== CSY2 (Citrate synthase 2, peroxisomal) in Arabidopsis thaliana ==

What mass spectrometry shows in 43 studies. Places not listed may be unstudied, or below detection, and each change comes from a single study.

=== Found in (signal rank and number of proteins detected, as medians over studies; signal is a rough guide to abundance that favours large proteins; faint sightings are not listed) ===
  mature pollen [rank 520 of 3700 (1 study)]
  cell suspension culture [rank 900 of 4800 (1 study)]
  seed [rank 1300 of 4600 (2 studies, 750 to 1800)]
  shoot [rank 1400 of 5200 (4 studies, 1200 to 2800)]
  dry seed [rank 1200 of 2800 (1 study)]
  seedling (Arabidopsis thaliana with Actinacidiphila bryophytorum) [rank 1200 of 2400 (1 study)]
  seedling (Arabidopsis thaliana with Actinacidiphila cocklensis) [rank 1200 of 2400 (1 study)]
  seedling [rank 1700 of 4300 (15 studies, middle half 1400 to 2000)]
  root [rank 2200 of 6600 (5 studies, 560 to 4100)]
  cultured cells [rank 1700 of 3500 (3 studies, 470 to 2000)]
  whole plant [rank 2200 of 4800 (4 studies, 1300 to 3500)]
  rosette [rank 2100 of 3800 (3 studies, 1300 to 2800)]

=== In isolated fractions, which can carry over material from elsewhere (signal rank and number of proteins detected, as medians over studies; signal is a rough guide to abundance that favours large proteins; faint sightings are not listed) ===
  pollen, mitochondria [rank 140 of 880 (1 study)]
  inflorescence, nuclei-enriched extract [rank 730 of 3200 (1 study)]
  cultured cells, clathrin-coated vesicles [rank 770 of 3400 (1 study)]
  hypocotyl, cytosol [rank 840 of 2900 (1 study)]
  seed, polysomes [rank 1400 of 5300 (1 study)]
  cell suspension culture, soluble fraction [rank 1600 of 6000 (1 study)]
  seed, monosomes [rank 1700 of 6300 (1 study)]

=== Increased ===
  26 h vs 6 h after imbibition, in seeds of Arabidopsis thaliana Col-0: 4.5-fold (n=3)
  gun1-101 clpc1 double mutant (20 days) vs wild type (11 days), in seedlings of Arabidopsis thaliana Col-0: 1.8-fold (n=3)
  150 mM NaCl for 2 days vs untreated, in Col-0, in seedlings of Arabidopsis thaliana Col-0: 1.8-fold (n=3)
  var1-1 mutant vs wild type, under cold stress at 12 °C, in whole Arabidopsis thaliana plants: 2-fold (n=3)
  proUBQ10::sfGFP-MfnG (OMY-producing) vs wild type, in shoots of 14-day-old Arabidopsis thaliana seedlings grown on MS Gelzan plates: 1.5-fold (n=3)
  carbon starvation vs control with carbon, in atg5 knockout, in Arabidopsis thaliana plants: 1.6-fold (n=4)
  carbon starvation vs control with carbon, in atg7 knockout, in Arabidopsis thaliana plants: 1.8-fold (n=4)
  carbon starvation vs control with carbon, in atg8 nine-gene mutant, in Arabidopsis thaliana plants: 2-fold (n=4)

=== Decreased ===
  72 h vs 48 h after imbibition, in seeds of Arabidopsis thaliana Col-0: 1.7-fold (n=3)
  nitrogen starvation vs control with nitrogen, in Arabidopsis thaliana Col-0 plants: 1.6-fold (n=4)

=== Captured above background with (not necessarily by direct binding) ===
  MTF BirA mitochondrial pull-down vs wild-type control pull-down, in streptavidin pull-downs of mitochondria from Arabidopsis thaliana root cell cultures: 2-fold (n=3)
  mRACE pull-down of MTF-labelled mitochondria vs wild-type negative control, root cultures, in mRACE affinity purifications from Arabidopsis thaliana root cultures: 2.6-fold (n=3)
  mRACE pull-down of MTF-labelled mitochondria vs wild-type negative control, seedlings, in mRACE affinity purifications from seedlings of Arabidopsis thaliana: 2.9-fold (n=4)
  AtGRP7 RNA bait pull-down vs empty beads, in AtGRP7 RNA-bait pull-downs from nuclear protein extract of Arabidopsis thaliana seedlings vs empty-bead pull-downs from nuclear protein extract of Arabidopsis thaliana seedlings: 4.1-fold (n=4)